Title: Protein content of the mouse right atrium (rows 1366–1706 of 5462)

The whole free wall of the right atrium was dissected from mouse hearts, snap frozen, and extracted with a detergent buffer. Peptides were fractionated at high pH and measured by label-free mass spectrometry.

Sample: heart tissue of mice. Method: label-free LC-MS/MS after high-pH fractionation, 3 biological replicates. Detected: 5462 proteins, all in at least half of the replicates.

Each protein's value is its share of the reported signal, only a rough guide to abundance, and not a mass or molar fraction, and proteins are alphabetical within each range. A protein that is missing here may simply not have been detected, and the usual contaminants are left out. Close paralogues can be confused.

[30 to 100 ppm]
gene name,protein id,protein name
Aak1,Q3UHJ0,AP2-associated protein kinase 1
Abcc8,ENSMUSP00000033123,"ATP-binding cassette, sub-family C (CFTR/MRP), member 8"
Acat2,Q8CAY6,"Acetyl-CoA acetyltransferase, cytosolic"
Acot7,Q91V12,Cytosolic acyl coenzyme A thioester hydrolase
Acp1,Q9D358,Low molecular weight phosphotyrosine protein phosphatase
Acsf2,Q8VCW8,"Medium-chain acyl-CoA ligase ACSF2, mitochondrial"
Actr1b,Q8R5C5,Beta-centractin
Acy1,ENSMUSP00000024031,aminoacylase 1
Acyp1,P56376,Acylphosphatase-1
Add3,Q9QYB5,Gamma-adducin
Adhfe1,Q8R0N6,"Hydroxyacid-oxoacid transhydrogenase, mitochondrial"
Agk,Q9ESW4,"Acylglycerol kinase, mitochondrial"
Ago2,Q8CJG0,Protein argonaute-2
Agrn,ENSMUSP00000137931,agrin
Ahcyl1,Q80SW1,S-adenosylhomocysteine hydrolase-like protein 1
Aimp2,Q8R010,Aminoacyl tRNA synthase complex-interacting multifunctional protein 2
Ak9,G3UYQ4,Adenylate kinase 9
Akr1b8,P45377,Aldose reductase-related protein 2
Aldh18a1,Q9Z110,Delta-1-pyrroline-5-carboxylate synthase
Aldh1a2,Q62148,Retinal dehydrogenase 2
Aldh3a2,P47740,Aldehyde dehydrogenase family 3 member A2
Ambp,Q07456,Protein AMBP
Api5,O35841,Apoptosis inhibitor 5
Appl1,Q8K3H0,DCC-interacting protein 13-alpha
Arfgap2,Q99K28,ADP-ribosylation factor GTPase-activating protein 2
Armc1,Q9D7A8,Armadillo repeat-containing protein 1
Armc6,Q8BNU0,Armadillo repeat-containing protein 6
Arpc5,Q9CPW4,Actin-related protein 2/3 complex subunit 5
Arpc5l,Q9D898,Actin-related protein 2/3 complex subunit 5-like protein
Arrb1,Q8BWG8,Beta-arrestin-1
Atpaf1,ENSMUSP00000135831,ATP synthase mitochondrial F1 complex assembly factor 1
Azgp1,Q64726,Zinc-alpha-2-glycoprotein
Bag2,Q91YN9,BAG family molecular chaperone regulator 2
Bag6,Q9Z1R2,Large proline-rich protein BAG6
Bckdk,O55028,Branched-chain alpha-ketoacid dehydrogenase kinase
Bdh1,Q80XN0,"D-beta-hydroxybutyrate dehydrogenase, mitochondrial"
Bin2,ENSMUSP00000138523,bridging integrator 2
Bola1,Q9D8S9,BolA-like protein 1
Bola3,Q8CEI1,BolA-like protein 3
C6,E9Q6D8,Complement component C6
C8g,Q8VCG4,Complement component C8 gamma chain
Cab39,Q06138,Calcium-binding protein 39
Cacna2d1,O08532,Voltage-dependent calcium channel subunit alpha-2/delta-1
Cacybp,Q9CXW3,Calcyclin-binding protein
Camk2g,Q923T9,Calcium/calmodulin-dependent protein kinase type II subunit gamma
Caprin1,Q60865,Caprin-1
Carhsp1,Q9CR86,Calcium-regulated heat stable protein 1
Cars2,ENSMUSP00000046453,cysteinyl-tRNA synthetase 2 (mitochondrial)(putative)
Cbr2,P08074,Carbonyl reductase [NADPH] 2
Ccdc25,Q78PG9,Coiled-coil domain-containing protein 25
Ccdc90b,Q8C3X2,"Coiled-coil domain-containing protein 90B, mitochondrial"
Cd151,O35566,CD151 antigen
Cd163,Q2VLH6,Scavenger receptor cysteine-rich type 1 protein M130
Cd34,Q64314,Hematopoietic progenitor cell antigen CD34
Cdc42bpb,Q7TT50,Serine/threonine-protein kinase MRCK beta
Chmp1a,Q921W0,Charged multivesicular body protein 1a
Ciapin1,Q8WTY4,Anamorsin
Cilp2,D3Z7H8,Cartilage intermediate layer protein 2
Cisd2,Q9CQB5,CDGSH iron-sulfur domain-containing protein 2
Cisd3,B1AR13,"CDGSH iron-sulfur domain-containing protein 3, mitochondrial"
Ckap5,ENSMUSP00000106970,cytoskeleton associated protein 5
Clpp,O88696,"ATP-dependent Clp protease proteolytic subunit, mitochondrial"
Clpx,Q9JHS4,"ATP-dependent clpX-like chaperone, mitochondrial"
Clta,ENSMUSP00000103481,"clathrin, light polypeptide (Lca)"
Cmbl,Q8R1G2,Carboxymethylenebutenolidase homolog
Cnn2,Q08093,Calponin-2
Col15a1,O35206,Collagen alpha-1(XV) chain
Cops5,O35864,COP9 signalosome complex subunit 5
Cops7a,Q9CZ04,COP9 signalosome complex subunit 7a
Cox20,Q9D7J4,"Cytochrome c oxidase assembly protein COX20, mitochondrial"
Cpe,Q00493,Carboxypeptidase E
Cpsf6,Q6NVF9,Cleavage and polyadenylation specificity factor subunit 6
Cpt1a,P97742,"Carnitine O-palmitoyltransferase 1, liver isoform"
Crk,Q64010,Adapter molecule crk
Crocc,Q8CJ40,Rootletin
Csrp2,P97314,Cysteine and glycine-rich protein 2
Cstf2t,Q8C7E9,Cleavage stimulation factor subunit 2 tau variant
Cul3,Q9JLV5,Cullin-3
Cul4a,Q3TCH7,Cullin-4A
Cyb5b,Q9CQX2,Cytochrome b5 type B
Dap3,ENSMUSP00000088456,death associated protein 3
Dazap1,Q9JII5,DAZ-associated protein 1
Dcun1d2,Q8BZJ7,DCN1-like protein 2
Ddx19a,Q61655,ATP-dependent RNA helicase DDX19A
Ddx6,P54823,Probable ATP-dependent RNA helicase DDX6
Dhrs1,Q99L04,Dehydrogenase/reductase SDR family member 1
Dhx15,O35286,ATP-dependent RNA helicase DHX15
Dhx9,ENSMUSP00000038135,DEAH (Asp-Glu-Ala-His) box polypeptide 9
Dlg1,Q811D0,Disks large homolog 1
Dnaja3,Q99M87,"DnaJ homolog subfamily A member 3, mitochondrial"
Dnajc3,Q91YW3,DnaJ homolog subfamily C member 3
Drg2,Q9QXB9,Developmentally-regulated GTP-binding protein 2
Dsc2,P55292,Desmocollin-2
Echdc3,Q9D7J9,"Enoyl-CoA hydratase domain-containing protein 3, mitochondrial"
Ecm1,Q61508,Extracellular matrix protein 1
Ehbp1l1,ENSMUSP00000037656,EH domain binding protein 1-like 1
Eif3d,O70194,Eukaryotic translation initiation factor 3 subunit D
Eif3f,Q9DCH4,Eukaryotic translation initiation factor 3 subunit F
Eif3h,Q91WK2,Eukaryotic translation initiation factor 3 subunit H
Eif3j1/Eif3j2,Q3UGC7,Eukaryotic translation initiation factor 3 subunit J-A
Eif3l,Q8QZY1,Eukaryotic translation initiation factor 3 subunit L
Eif3m,Q99JX4,Eukaryotic translation initiation factor 3 subunit M
Eif4e,P63073,Eukaryotic translation initiation factor 4E
Elavl1,P70372,ELAV-like protein 1
Emc1,Q8C7X2,ER membrane protein complex subunit 1
Eng,Q63961,Endoglin
Eps15l1,Q60902,Epidermal growth factor receptor substrate 15-like 1
F10,O88947,Coagulation factor X
Fadd,Q61160,FAS-associated death domain protein
Fam114a1,Q9D281,Protein Noxp20
FAM120A,Q6A0A9,Constitutive coactivator of PPAR-gamma-like protein 1
Fam136a,Q9CR98,Protein FAM136A
Farsa,Q8C0C7,Phenylalanine--tRNA ligase alpha subunit
Fkbp8,O35465,Peptidyl-prolyl cis-trans isomerase FKBP8
Fubp1,ENSMUSP00000130145,far upstream element (FUSE) binding protein 1
G6pdx,Q00612,Glucose-6-phosphate 1-dehydrogenase X
Galk1,Q9R0N0,Galactokinase
Gbp2,Q9Z0E6,Guanylate-binding protein 2
Gcc2,Q8CHG3,GRIP and coiled-coil domain-containing protein 2
Gcn1,E9PVA8,Stalled ribosome sensor GCN1
Ggct,Q9D7X8,Gamma-glutamylcyclotransferase
Gja1,P23242,Gap junction alpha-1 protein
Glrx5,Q80Y14,"Glutaredoxin-related protein 5, mitochondrial"
Gm27029,ENSMUSP00000102880,"predicted gene, 27029"
Gmfb,Q9CQI3,Glia maturation factor beta
Gmppb,Q8BTZ7,Mannose-1-phosphate guanylyltransferase catalytic subunit beta
Gna11,P21278,Guanine nucleotide-binding protein subunit alpha-11
Gnb5,P62881,Guanine nucleotide-binding protein subunit beta-5
Gng5,Q80SZ7,Guanine nucleotide-binding protein G(I)/G(S)/G(O) subunit gamma-5
Golga2,Q921M4,Golgin subfamily A member 2
Gorasp2,Q99JX3,Golgi reassembly-stacking protein 2
Gpld1,ENSMUSP00000021773,glycosylphosphatidylinositol specific phospholipase D1
Grn,ENSMUSP00000046340,granulin
Gsk3b,Q9WV60,Glycogen synthase kinase-3 beta
Gsr,P47791,"Glutathione reductase, mitochondrial"
Gss,P51855,Glutathione synthetase
Gstm7,Q80W21,Glutathione S-transferase Mu 7
Gsto1,O09131,Glutathione S-transferase omega-1
H1-1,P43275,Histone H1.1
H1-3,P43277,Histone H1.3
Hhatl,Q9D1G3,Protein-cysteine N-palmitoyltransferase HHAT-like protein
Hmbs,P22907,Porphobilinogen deaminase
Hmgn5,Q9JL35,High mobility group nucleosome-binding domain-containing protein 5
Hmox2,O70252,Heme oxygenase 2
Hnrnpul1,Q8VDM6,Heterogeneous nuclear ribonucleoprotein U-like protein 1
Hnrnpul2,Q00PI9,Heterogeneous nuclear ribonucleoprotein U-like protein 2
Hprt1,P00493,Hypoxanthine-guanine phosphoribosyltransferase
Hsd17b12,O70503,Very-long-chain 3-oxoacyl-CoA reductase
Hspb8,Q9JK92,Heat shock protein beta-8
Htra2,Q9JIY5,"Serine protease HTRA2, mitochondrial"
Iba57,Q8CAK1,"Iron-sulfur cluster assembly factor IBA57, mitochondrial"
Ilf3,Q9Z1X4,Interleukin enhancer-binding factor 3
Impdh2,P24547,Inosine-5'-monophosphate dehydrogenase 2
Inppl1,Q6P549,"Phosphatidylinositol 3,4,5-trisphosphate 5-phosphatase 2"
Iscu,Q9D7P6,Iron-sulfur cluster assembly enzyme ISCU
Itsn1,Q9Z0R4,Intersectin-1
Klc1,ENSMUSP00000082004,kinesin light chain 1
Lars2,Q8VDC0,"Probable leucine--tRNA ligase, mitochondrial"
Limch1,Q3UH68,LIM and calponin homology domains-containing protein 1
Lin7c,O88952,Protein lin-7 homolog C
Lman2,Q9DBH5,Vesicular integral-membrane protein VIP36
Lmo7,ENSMUSP00000097910,LIM domain only 7
Lrrc47,ENSMUSP00000133124,leucine rich repeat containing 47
Lypla1,P97823,Acyl-protein thioesterase 1
Maoa,Q64133,Amine oxidase [flavin-containing] A
Map2k1,P31938,Dual specificity mitogen-activated protein kinase kinase 1
Map2k4,P47809,Dual specificity mitogen-activated protein kinase kinase 4
Map7d1,A2AJI0,MAP7 domain-containing protein 1
Mapk1,P63085,Mitogen-activated protein kinase 1
Mavs,Q8VCF0,Mitochondrial antiviral-signaling protein
Mbnl1,ENSMUSP00000096686,muscleblind-like 1 (Drosophila)
Mcam,Q8R2Y2,Cell surface glycoprotein MUC18
Mdp1,Q9D967,Magnesium-dependent phosphatase 1
Mff,Q6PCP5,Mitochondrial fission factor
Mix23,Q8R3Q6,Protein MIX23
Mlec,Q6ZQI3,Malectin
Mmaa,Q8C7H1,"Methylmalonic aciduria type A homolog, mitochondrial"
Mpst,Q99J99,3-mercaptopyruvate sulfurtransferase
Mri1,Q9CQT1,Methylthioribose-1-phosphate isomerase
Mrpl37,Q921S7,Large ribosomal subunit protein mL37
Mrps27,Q8BK72,Small ribosomal subunit protein mS27
Mrps9,Q9D7N3,Small ribosomal subunit protein uS9m
Mrrf,Q9D6S7,"Ribosome-recycling factor, mitochondrial"
Mt3,P28184,Metallothionein-3
Mtfr1l,Q9CWE0,Mitochondrial fission regulator 1-like
Mtpn,P62774,Myotrophin
Mtus2,Q3UHD3,Microtubule-associated tumor suppressor candidate 2 homolog
Myh11,ENSMUSP00000087756,"myosin, heavy polypeptide 11, smooth muscle"
Myl12b,Q3THE2,Myosin regulatory light chain 12B
Mylk,ENSMUSP00000023538,"myosin, light polypeptide kinase"
Naa15,ENSMUSP00000029303,"N(alpha)-acetyltransferase 15, NatA auxiliary subunit"
Nadk2,ENSMUSP00000068318,"NAD kinase 2, mitochondrial"
Nae1,Q8VBW6,NEDD8-activating enzyme E1 regulatory subunit
Nans,Q99J77,N-acetylneuraminate-9-phosphate synthase
Nars,ENSMUSP00000025483,asparaginyl-tRNA synthetase
Ndufa1,O35683,NADH dehydrogenase [ubiquinone] 1 alpha subcomplex subunit 1
Ndufa3,Q9CQ91,NADH dehydrogenase [ubiquinone] 1 alpha subcomplex subunit 3
Ndufaf2,Q59J78,NADH dehydrogenase [ubiquinone] 1 alpha subcomplex assembly factor 2
Ndufaf4,Q9D1H6,NADH dehydrogenase [ubiquinone] 1 alpha subcomplex assembly factor 4
Ndufb2,Q9CPU2,"NADH dehydrogenase [ubiquinone] 1 beta subcomplex subunit 2, mitochondrial"
Nedd8,P29595,Ubiquitin-like protein NEDD8
Nfu1,ENSMUSP00000032060,NFU1 iron-sulfur cluster scaffold homolog (S. cerevisiae)
Nit1,Q8VDK1,Deaminated glutathione amidase
Nme3,Q9WV85,Nucleoside diphosphate kinase 3
Nomo1,Q6GQT9,BOS complex subunit NOMO1
Npm1,Q61937,Nucleophosmin
Nudt4,Q8R2U6,Diphosphoinositol polyphosphate phosphohydrolase 2
Nudt8,Q9CR24,Mitochondrial coenzyme A diphosphatase NUDT8
Oxsm,Q9D404,"3-oxoacyl-[acyl-carrier-protein] synthase, mitochondrial"
Oxsr1,Q6P9R2,Serine/threonine-protein kinase OSR1
Pabpc1,P29341,Polyadenylate-binding protein 1
Palm,Q9Z0P4,Paralemmin-1
Pals2,Q9JLB0,Protein PALS2
Pank4,Q80YV4,4'-phosphopantetheine phosphatase
Parvb,Q9ES46,Beta-parvin
Pbxip1,Q3TVI8,Pre-B-cell leukemia transcription factor-interacting protein 1
Pdap1,Q3UHX2,28 kDa heat- and acid-stable phosphoprotein
Pdk3,Q922H2,"[Pyruvate dehydrogenase (acetyl-transferring)] kinase isozyme 3, mitochondrial"
Pdp1,ENSMUSP00000103934,pyruvate dehyrogenase phosphatase catalytic subunit 1
Pdpr,Q7TSQ8,"Pyruvate dehydrogenase phosphatase regulatory subunit, mitochondrial"
Pea15,Q62048,Astrocytic phosphoprotein PEA-15
Pgm2,Q7TSV4,Phosphopentomutase
Phka1,P18826,"Phosphorylase b kinase regulatory subunit alpha, skeletal muscle isoform"
Pitpna,P53810,Phosphatidylinositol transfer protein alpha isoform
Plcb3,P51432,"1-phosphatidylinositol 4,5-bisphosphate phosphodiesterase beta-3"
Plcd1,Q8R3B1,"1-phosphatidylinositol 4,5-bisphosphate phosphodiesterase delta-1"
Plin1,Q8CGN5,Perilipin-1
Pls3,Q99K51,Plastin-3
Plvap,ENSMUSP00000035404,plasmalemma vesicle associated protein
Plxnb2,B2RXS4,Plexin-B2
Pmm2,Q9Z2M7,Phosphomannomutase 2
Popdc1,Q9ES83,Popeye domain-containing protein 1
Ppm1a,P49443,Protein phosphatase 1A
Ppm1b,ENSMUSP00000079107,"protein phosphatase 1B, magnesium dependent, beta isoform"
Ppp1r12a,Q9DBR7,Protein phosphatase 1 regulatory subunit 12A
Ppp1r2,Q9DCL8,Protein phosphatase inhibitor 2
Ppp2r2a,Q6P1F6,Serine/threonine-protein phosphatase 2A 55 kDa regulatory subunit B alpha isoform
Ppp2r5a,Q6PD03,Serine/threonine-protein phosphatase 2A 56 kDa regulatory subunit alpha isoform
Ppp3r1,Q63810,Calcineurin subunit B type 1
Ppp5c,Q60676,Serine/threonine-protein phosphatase 5
Ppp6r3,ENSMUSP00000109630,"protein phosphatase 6, regulatory subunit 3"
Prkaa2,Q8BRK8,5'-AMP-activated protein kinase catalytic subunit alpha-2
Prkag2,Q91WG5,5'-AMP-activated protein kinase subunit gamma-2
Prmt1,Q9JIF0,Protein arginine N-methyltransferase 1
Prob1,ENSMUSP00000140465,proline rich basic protein 1
Psmd14,O35593,26S proteasome non-ATPase regulatory subunit 14
Psmd8,Q9CX56,26S proteasome non-ATPase regulatory subunit 8
Psmd9,Q9CR00,26S proteasome non-ATPase regulatory subunit 9
Ptgis,O35074,Prostacyclin synthase
Ptgs1,P22437,Prostaglandin G/H synthase 1
Ptrh2,Q8R2Y8,"Peptidyl-tRNA hydrolase 2, mitochondrial"
Pvalb,P32848,Parvalbumin alpha
Pycr3,Q9DCC4,Pyrroline-5-carboxylate reductase 3
QNG1,G3X8U3,Queuosine 5'-phosphate N-glycosylase/hydrolase
Rab18,ENSMUSP00000095285,"RAB18, member RAS oncogene family"
Rab3gap2,ENSMUSP00000066325,RAB3 GTPase activating protein subunit 2
Rab5b,P61021,Ras-related protein Rab-5B
Rabgap1l,A6H6A9,Rab GTPase-activating protein 1-like
Rabggta,Q9JHK4,Geranylgeranyl transferase type-2 subunit alpha
Rad23a,ENSMUSP00000003911,RAD23a homolog (S. cerevisiae)
Ralb,Q9JIW9,Ras-related protein Ral-B
Rap2c,Q8BU31,Ras-related protein Rap-2c
Rbbp7,Q60973,Histone-binding protein RBBP7
Rbmxl1,Q91VM5,"RNA binding motif protein, X-linked-like-1"
Rcsd1,Q3UZA1,CapZ-interacting protein
Rdh14,Q9ERI6,Retinol dehydrogenase 14
Rhot1,Q8BG51,Mitochondrial Rho GTPase 1
Rnf114,Q9ET26,E3 ubiquitin-protein ligase RNF114
Rnpep,Q8VCT3,Aminopeptidase B
Rock1,P70335,Rho-associated protein kinase 1
Rpl35,Q6ZWV7,Large ribosomal subunit protein uL29
Rps24,P62849,Small ribosomal subunit protein eS24
Rps27l,Q6ZWY3,Small ribosomal subunit protein eS27-like
Rufy1,Q8BIJ7,RUN and FYVE domain-containing protein 1
Ruvbl1,P60122,RuvB-like 1
Ruvbl2,Q9WTM5,RuvB-like 2
Samhd1,Q60710,Deoxynucleoside triphosphate triphosphohydrolase SAMHD1
Sarnp,Q9D1J3,SAP domain-containing ribonucleoprotein
Sbds,P70122,Ribosome maturation protein SBDS
Sbk2,P0C5K1,Serine/threonine-protein kinase SBK2
Scfd1,Q8BRF7,Sec1 family domain-containing protein 1
Sco1,Q5SUC9,"Protein SCO1 homolog, mitochondrial"
Scrn2,Q8VCA8,Secernin-2
Sdr39u1,Q5M8N4,Epimerase family protein SDR39U1
Sec13,Q9D1M0,Protein SEC13 homolog
Septin8,Q8CHH9,Septin-8
Serpina3n,ENSMUSP00000021506,"serine (or cysteine) peptidase inhibitor, clade A, member 3N"
Serpina6,Q06770,Corticosteroid-binding globulin
Serpind1,P49182,Heparin cofactor 2
Sh3bgrl,Q9JJU8,Adapter Sh3bgrl
Sh3glb2,Q8R3V5,Endophilin-B2
Slc25a31,Q3V132,ADP/ATP translocase 4
Smad5/Smad1,P97454,Mothers against decapentaplegic homolog 5
Smarca5,Q91ZW3,SWI/SNF-related matrix-associated actin-dependent regulator of chromatin subfamily A member 5
Snap23,ENSMUSP00000112138,synaptosomal-associated protein 23
Snrnp200,Q6P4T2,U5 small nuclear ribonucleoprotein 200 kDa helicase
Snrpd1,P62315,Small nuclear ribonucleoprotein Sm D1
Snrpd2,P62317,Small nuclear ribonucleoprotein Sm D2
Snrpd3,P62320,Small nuclear ribonucleoprotein Sm D3
Snx6,Q6P8X1,Sorting nexin-6
Srp72,ENSMUSP00000098648,signal recognition particle 72
Srrt,ENSMUSP00000043123,serrate RNA effector molecule homolog (Arabidopsis)
Srsf1,Q6PDM2,Serine/arginine-rich splicing factor 1
Srsf6,Q3TWW8,Serine/arginine-rich splicing factor 6
Ssb,P32067,Lupus La protein homolog
Stab1,ENSMUSP00000046199,stabilin 1
Stk4,Q9JI11,Serine/threonine-protein kinase 4
Stoml2,Q99JB2,"Stomatin-like protein 2, mitochondrial"
Strn3,Q9ERG2,Striatin-3
Stx12,Q9ER00,Syntaxin-12
Stx7,ENSMUSP00000020174,syntaxin 7
Sun2,Q8BJS4,SUN domain-containing protein 2
Syne2,Q6ZWQ0,Nesprin-2
Tango2,P54797,Transport and Golgi organization 2 homolog
Tbc1d1,Q60949,TBC1 domain family member 1
Tecr,ENSMUSP00000128329,"trans-2,3-enoyl-CoA reductase"
Tfg,ENSMUSP00000067867,Trk-fused gene
Thop1,ENSMUSP00000005057,thimet oligopeptidase 1
Timm10,P62073,Mitochondrial import inner membrane translocase subunit Tim10
Timm8b,P62077,Mitochondrial import inner membrane translocase subunit Tim8 B
Tmed4,Q8R1V4,Transmembrane emp24 domain-containing protein 4
Tmem143,ENSMUSP00000070405,transmembrane protein 143
Tnni3k,Q5GIG6,Serine/threonine-protein kinase TNNI3K
Tns2,Q8CGB6,Tensin-2
Tnxb,ENSMUSP00000084661,tenascin XB
Tollip,Q9QZ06,Toll-interacting protein
Tom1l2,Q5SRX1,TOM1-like protein 2
Tomm40,Q9QYA2,Mitochondrial import receptor subunit TOM40 homolog
Trim54,Q9ERP3,Tripartite motif-containing protein 54
Tuba8,Q9JJZ2,Tubulin alpha-8 chain
Uap1l1,Q3TW96,UDP-N-acetylhexosamine pyrophosphorylase-like protein 1
Uba3,Q8C878,NEDD8-activating enzyme E1 catalytic subunit
Ubap2l,Q80X50,Ubiquitin-associated protein 2-like
Ube2o,Q6ZPJ3,(E3-independent) E2 ubiquitin-conjugating enzyme UBE2O
Ubxn1,ENSMUSP00000093974,UBX domain protein 1
Ufd1,P70362,Ubiquitin recognition factor in ER-associated degradation protein 1
Usp15,Q8R5H1,Ubiquitin carboxyl-terminal hydrolase 15
Usp9x,ENSMUSP00000086716,"ubiquitin specific peptidase 9, X chromosome"
Vat1,Q62465,Synaptic vesicle membrane protein VAT-1 homolog
Xpo1,Q6P5F9,Exportin-1
Zbtb8os,ENSMUSP00000120925,zinc finger and BTB domain containing 8 opposite strand